Canis lupus HPRT1 Hypoxanthine phosphoribosyltransferase

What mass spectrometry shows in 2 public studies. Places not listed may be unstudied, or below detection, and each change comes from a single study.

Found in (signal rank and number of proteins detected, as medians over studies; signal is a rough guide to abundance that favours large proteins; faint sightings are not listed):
MDCK cells (Canis lupus familiaris with Influenza A virus) | no. 180 of 1300 (1 study)
SI-6 cells (Canis lupus familiaris with Influenza A virus) | no. 220 of 1300 (1 study)
endothelial colony-forming cells | no. 950 of 7200 (1 study)